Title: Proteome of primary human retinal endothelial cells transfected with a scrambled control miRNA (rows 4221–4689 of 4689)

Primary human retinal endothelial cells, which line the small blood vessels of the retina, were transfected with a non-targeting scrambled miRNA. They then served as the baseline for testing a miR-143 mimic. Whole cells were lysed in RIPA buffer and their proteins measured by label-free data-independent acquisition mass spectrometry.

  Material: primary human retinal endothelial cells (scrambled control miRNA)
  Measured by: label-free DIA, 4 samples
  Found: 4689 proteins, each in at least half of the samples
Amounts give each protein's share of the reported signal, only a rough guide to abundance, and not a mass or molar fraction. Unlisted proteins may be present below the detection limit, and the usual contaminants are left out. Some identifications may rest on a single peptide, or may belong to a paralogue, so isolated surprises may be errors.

NUDT2: 10 ppm; RIMOC1: 10 ppm; PARP14: 10 ppm; ALAD: 10 ppm; ZFYVE16: 10 ppm; CEP55: 10 ppm; RNF25: 10 ppm; SMC6: 10 ppm; THADA: 10 ppm; POLD2: 10 ppm; MLH1: 10 ppm; REXO4: 10 ppm; ZFYVE1: 10 ppm; NCOA7: 10 ppm; SRBD1: 9.9 ppm; AKT1S1: 9.9 ppm; SAP130: 9.9 ppm; SAMD4A: 9.9 ppm; GIPC2: 9.9 ppm; STK17A: 9.9 ppm; COQ8B: 9.9 ppm; CCDC88A: 9.9 ppm; TMBIM1: 9.9 ppm; NUCB2: 9.8 ppm; ARID1B: 9.8 ppm.
FCHSD1: 9.7 ppm; HDHD2: 9.7 ppm; BPTF: 9.7 ppm; RXRB: 9.7 ppm; TRIM56: 9.7 ppm; ATP11C: 9.7 ppm; KIAA0319L: 9.7 ppm; MRC2: 9.6 ppm; MAST4: 9.6 ppm; TRIM32: 9.6 ppm; L2HGDH: 9.6 ppm; GGA1: 9.5 ppm; DDX10: 9.5 ppm; GTPBP10: 9.5 ppm; MED23: 9.5 ppm; ZDHHC21: 9.5 ppm; SLC4A7: 9.5 ppm; FIBP: 9.5 ppm; SELENOO: 9.5 ppm; RRAS2: 9.4 ppm; PRIM2: 9.4 ppm; SH3RF3: 9.4 ppm; SULT1A3/SULT1A4: 9.4 ppm; COX11: 9.4 ppm; C1GALT1: 9.4 ppm.
SESTD1: 9.4 ppm; TRIM38: 9.3 ppm; TCAF1: 9.3 ppm; RALGAPA2: 9.3 ppm; FRMD5: 9.3 ppm; STAT5B: 9.3 ppm; MECR: 9.3 ppm; NDUFB7: 9.3 ppm; ANKZF1: 9.3 ppm; DNAJC16: 9.3 ppm; CFAP20: 9.3 ppm; ANAPC5: 9.3 ppm; WASF1: 9.2 ppm; MAGI1: 9.2 ppm; DVL3: 9.2 ppm; GTF2H1: 9.2 ppm; BCL2L13: 9.2 ppm; VPS13A: 9.2 ppm; HEBP2: 9.2 ppm; NDC80: 9.1 ppm; MSANTD2: 9.1 ppm; OS9: 9.1 ppm; HID1: 9.1 ppm; MEPCE: 9.1 ppm; DIPK2B: 9.1 ppm.
DNAAF10: 9.1 ppm; LGALS8: 9.1 ppm; RSPRY1: 9 ppm; NFYA: 9 ppm; GIT2: 9 ppm; IREB2: 9 ppm; TTC38: 9 ppm; GORASP2: 9 ppm; TMED3: 9 ppm; B2M: 9 ppm; CACTIN: 9 ppm; NISCH: 9 ppm; ATAD1: 9 ppm; SMG9: 9 ppm; ABI3: 9 ppm; EDEM3: 9 ppm; SMTN: 9 ppm; BTN2A1: 8.9 ppm; EHMT1: 8.9 ppm; PARG: 8.9 ppm; MKI67: 8.9 ppm; TBC1D24: 8.9 ppm; HACL1: 8.9 ppm; LARP1B: 8.9 ppm; MSRA: 8.9 ppm.
NEK3: 8.9 ppm; DVL2: 8.8 ppm; ZNF800: 8.8 ppm; ANKMY2: 8.8 ppm; USP34: 8.8 ppm; NT5C: 8.8 ppm; MED24: 8.7 ppm; TAMALIN: 8.7 ppm; PFDN5: 8.7 ppm; ABCB7: 8.6 ppm; RMND1: 8.6 ppm; KIF3B: 8.6 ppm; CCDC43: 8.6 ppm; HPS6: 8.6 ppm; ATG16L1: 8.6 ppm; KNTC1: 8.6 ppm; PSTPIP2: 8.6 ppm; AGO3: 8.5 ppm; PIK3R1: 8.5 ppm; B4GALT1: 8.5 ppm; PHPT1: 8.5 ppm; DHX37: 8.5 ppm; EMC8: 8.5 ppm; MTCL1: 8.5 ppm; TTC13: 8.5 ppm.
LSM14B: 8.4 ppm; FAM20B: 8.4 ppm; MCCC1: 8.4 ppm; SMARCA2: 8.4 ppm; HMG20A: 8.3 ppm; LARP4: 8.3 ppm; PDCL3: 8.3 ppm; SOX18: 8.3 ppm; POLA2: 8.3 ppm; FBXO21: 8.3 ppm; MRPS24: 8.3 ppm; WDR46: 8.2 ppm; CEP97: 8.2 ppm; CHTF18: 8.2 ppm; RPS6KA1: 8.2 ppm; ATG101: 8.2 ppm; CLN3: 8.2 ppm; KCTD9: 8.2 ppm; MLST8: 8.1 ppm; FCHO2: 8.1 ppm; DFFA: 8.1 ppm; TLK1: 8.1 ppm; MT-ND4: 8.1 ppm; RPA3: 8.1 ppm; MME: 8.1 ppm.
DHX32: 8.1 ppm; PHACTR4: 8 ppm; SH3TC1: 8 ppm; ZWILCH: 8 ppm; TMEM132A: 8 ppm; PACS2: 8 ppm; CMIP: 8 ppm; GCC2: 8 ppm; PLSCR1: 8 ppm; NSMCE4A: 8 ppm; TRAF2: 8 ppm; KIAA1671: 8 ppm; C3: 7.9 ppm; MED18: 7.9 ppm; ZEB1: 7.9 ppm; ADA: 7.9 ppm; PSMG2: 7.9 ppm; CD2BP2: 7.9 ppm; NAAA: 7.8 ppm; SETD1A: 7.8 ppm; MTM1: 7.8 ppm; TFDP1: 7.7 ppm; PLCL1: 7.7 ppm; DAB2IP: 7.7 ppm; STX18: 7.7 ppm.
ZMYND11: 7.7 ppm; TOR3A: 7.6 ppm; FPGS: 7.6 ppm; ETS1: 7.6 ppm; UBR7: 7.6 ppm; LRCH4: 7.6 ppm; ITPKC: 7.6 ppm; URGCP: 7.6 ppm; DLG5: 7.6 ppm; PLAT: 7.6 ppm; TRMT1L: 7.6 ppm; USP40: 7.5 ppm; USP19: 7.5 ppm; SPR: 7.5 ppm; ARHGAP22: 7.5 ppm; WDR47: 7.5 ppm; YPEL5: 7.5 ppm; KCTD10: 7.5 ppm; SEMA6B: 7.5 ppm; CERCAM: 7.5 ppm; TSPAN6: 7.4 ppm; RANBP6: 7.4 ppm; HEXIM1: 7.4 ppm; APOOL: 7.4 ppm; CARD11: 7.4 ppm.
MTPAP: 7.4 ppm; SYDE1: 7.4 ppm; BTBD10: 7.3 ppm; FADS1: 7.3 ppm; FHL3: 7.3 ppm; EML2: 7.3 ppm; HEXA: 7.2 ppm; URB1: 7.1 ppm; ZNF618: 7.1 ppm; CCNL2: 7.1 ppm; LIPA: 7.1 ppm; PSMB10: 7.1 ppm; CA13: 7.1 ppm; LY96: 7 ppm; URI1: 7 ppm; AKAP9: 7 ppm; CUX1: 7 ppm; ENDOG: 7 ppm; TAF4: 7 ppm; PRIM1: 7 ppm; MTCL2: 6.9 ppm; LIX1L: 6.9 ppm; GSTCD: 6.9 ppm; ZCCHC8: 6.9 ppm; DPY30: 6.9 ppm.
STX2: 6.9 ppm; FRMD6: 6.8 ppm; RNF149: 6.8 ppm; IP6K1: 6.8 ppm; UPP1: 6.8 ppm; NAPRT: 6.8 ppm; TMPPE: 6.8 ppm; HERC1: 6.8 ppm; TIMM29: 6.8 ppm; MSH3: 6.8 ppm; ECD: 6.8 ppm; KANK3: 6.7 ppm; KLC4: 6.7 ppm; BAG1: 6.7 ppm; INTS7: 6.7 ppm; SLC27A3: 6.7 ppm; ARFIP2: 6.7 ppm; TMEM222: 6.7 ppm; ITPRIP: 6.6 ppm; TSC22D4: 6.6 ppm; TMEM14C: 6.6 ppm; ANAPC2: 6.6 ppm; STAM: 6.6 ppm; ORC3: 6.6 ppm; CLCC1: 6.6 ppm.
DPP7: 6.5 ppm; TRAPPC6B: 6.5 ppm; PRKD1: 6.5 ppm; ANKS1A: 6.5 ppm; TSPYL1: 6.5 ppm; COL1A2: 6.5 ppm; MET: 6.5 ppm; HEATR5B: 6.4 ppm; ORC2: 6.4 ppm; STRADA: 6.4 ppm; C8orf82: 6.3 ppm; COMMD10: 6.3 ppm; MORC3: 6.3 ppm; OTUD7B: 6.3 ppm; SCAF11: 6.3 ppm; PCCA: 6.3 ppm; TAP2: 6.3 ppm; KNOP1: 6.3 ppm; GTF3C3: 6.2 ppm; NSMAF: 6.2 ppm; DPH2: 6.2 ppm; ZNF22: 6.2 ppm; GPR107: 6.2 ppm; BAIAP2: 6.2 ppm; N4BP1: 6.2 ppm.
RC3H1/RC3H2: 6.2 ppm; EGFR: 6.2 ppm; SYNJ1: 6.2 ppm; PREPL: 6.2 ppm; FES: 6.1 ppm; BCAP29: 6.1 ppm; FAT4: 6.1 ppm; SELENOS: 6.1 ppm; PPP1R16B: 6.1 ppm; HSF1: 6.1 ppm; SH3RF1: 6 ppm; MB21D2: 6 ppm; NMI: 6 ppm; LIMD1: 6 ppm; HINT1: 6 ppm; FLCN: 6 ppm; TTI2: 5.9 ppm; RAB24: 5.9 ppm; GUF1: 5.9 ppm; POLR3E: 5.9 ppm; APOO: 5.9 ppm; ZSWIM8: 5.9 ppm; PPHLN1: 5.9 ppm; SPG7: 5.9 ppm; NKTR: 5.9 ppm.
RFX1: 5.8 ppm; ITFG1: 5.8 ppm; TDRD7: 5.8 ppm; B4GAT1: 5.7 ppm; CNOT11: 5.7 ppm; THOC7: 5.7 ppm; SEPHS1: 5.7 ppm; MED12: 5.7 ppm; MED14: 5.7 ppm; KMT2A: 5.6 ppm; SMYD5: 5.6 ppm; SIRT5: 5.6 ppm; UBR3: 5.6 ppm; EP300: 5.6 ppm; SDSL: 5.6 ppm; NMNAT1: 5.5 ppm; TASOR: 5.5 ppm; NAGPA: 5.5 ppm; ANGPTL2: 5.5 ppm; ULK3: 5.5 ppm; DYM: 5.5 ppm; UCHL3: 5.4 ppm; TSC1: 5.4 ppm; TLK2: 5.4 ppm; CORO1A: 5.4 ppm.
TRAF7: 5.4 ppm; SUMF2: 5.3 ppm; SAMD9: 5.3 ppm; WDR13: 5.3 ppm; ARMH3: 5.3 ppm; DOLK: 5.3 ppm; HGSNAT: 5.3 ppm; RINT1: 5.3 ppm; USP3: 5.3 ppm; ASF1A: 5.3 ppm; TRIM4: 5.2 ppm; GGA3: 5.2 ppm; ARHGEF11: 5.2 ppm; TRIM33: 5.2 ppm; ST7: 5.2 ppm; TRAPPC11: 5.2 ppm; SMG1: 5.2 ppm; COG4: 5.2 ppm; RGS12: 5.2 ppm; GRB14: 5.2 ppm; RPP38: 5.2 ppm; CEP170B: 5.2 ppm; KIF14: 5.1 ppm; EIF4ENIF1: 5.1 ppm; MECOM: 5.1 ppm.
ZFAND1: 5.1 ppm; DIAPH3: 5 ppm; AP5Z1: 5 ppm; TUT7: 5 ppm; SNAP47: 4.9 ppm; GIGYF1: 4.9 ppm; CAMKK2: 4.9 ppm; ABI2: 4.8 ppm; ZMIZ2: 4.8 ppm; CDAN1: 4.8 ppm; PARP9: 4.7 ppm; UHRF1: 4.7 ppm; ASRGL1: 4.6 ppm; WDR59: 4.6 ppm; SLC35F2: 4.6 ppm; NCAPD3: 4.5 ppm; CHST14: 4.5 ppm; GTF2H4: 4.5 ppm; TAF5: 4.5 ppm; NRDE2: 4.5 ppm; PREX2: 4.4 ppm; NADK: 4.4 ppm; ATP2B1: 4.4 ppm; PUDP: 4.4 ppm; CCDC85C: 4.4 ppm.
NARS2: 4.4 ppm; RPL26L1: 4.4 ppm; PEX16: 4.4 ppm; OPTN: 4.4 ppm; NUF2: 4.3 ppm; OXSM: 4.3 ppm; SETD7: 4.3 ppm; GALNT4: 4.3 ppm; TNS1: 4.3 ppm; COG7: 4.3 ppm; DCUN1D3: 4.2 ppm; MAP3K4: 4.2 ppm; EHBP1: 4.1 ppm; SIPA1L3: 4.1 ppm; SLC25A17: 4.1 ppm; DHRS1: 4.1 ppm; HEATR6: 4 ppm; IFIT5: 4 ppm; VNN1: 4 ppm; RABGAP1L: 4 ppm; HAUS8: 4 ppm; CDK5RAP1: 4 ppm; DHX40: 3.9 ppm; COPS4: 3.8 ppm; GARRE1: 3.8 ppm.
EP400: 3.7 ppm; UBR2: 3.7 ppm; SURF6: 3.7 ppm; PKD2: 3.7 ppm; REPIN1: 3.7 ppm; BRAT1: 3.7 ppm; DNMT3A: 3.7 ppm; GOLGA5: 3.7 ppm; TEPSIN: 3.7 ppm; PALD1: 3.7 ppm; ATP5IF1: 3.6 ppm; ZNF384: 3.6 ppm; TPBG: 3.6 ppm; KIF23: 3.5 ppm; PLAU: 3.5 ppm; GSTM2: 3.5 ppm; MMAA: 3.5 ppm; NT5DC3: 3.5 ppm; MAU2: 3.4 ppm; PCF11: 3.4 ppm; PDXP: 3.4 ppm; PFKFB3: 3.2 ppm; DAGLB: 3.2 ppm; SSH2: 3.2 ppm; SDR39U1: 3.1 ppm.
ACADS: 3.1 ppm; VPS28: 2.9 ppm; DDX60: 2.9 ppm; PTMS: 2.8 ppm; RICTOR: 2.8 ppm; RPUSD2: 2.7 ppm; SIRPA: 2.7 ppm; ZFP91: 2.6 ppm; CEP131: 2.6 ppm; ZBTB7A: 2.6 ppm; PLEKHM2: 2.6 ppm; POLRMT: 2.6 ppm; WRN: 2.5 ppm; TRMT10A: 2.5 ppm; EYA3: 2.5 ppm; CASK: 2.5 ppm; KLHL5: 2.5 ppm; TOM1L2: 2.4 ppm; NAGA: 2.4 ppm; MTMR1: 2.3 ppm; PPP4R3B: 2.2 ppm; MNAT1: 2.1 ppm; NSMCE3: 2.1 ppm; URB2: 2 ppm; SP1: 2 ppm.
HAUS5: 1.9 ppm; KLHDC8B: 1.9 ppm; CDCA7L: 1.7 ppm; AP4B1: 1.7 ppm; ZYG11B: 1.6 ppm; MT-CO3: 1.6 ppm; LRP5: 1.6 ppm; CD99: 1.5 ppm; DENND3: 1.4 ppm; DNAJC5: 1.4 ppm; DDX60L: 1.4 ppm; JAG2: 1.4 ppm; DOP1B: 1.4 ppm; SGK3: 1.2 ppm; SCO2: 0.96 ppm; PCDH12: 0.9 ppm; SLC12A7: 0.9 ppm; MAP3K3: 0.35 ppm; CPEB2/CPEB3: 0.31 ppm.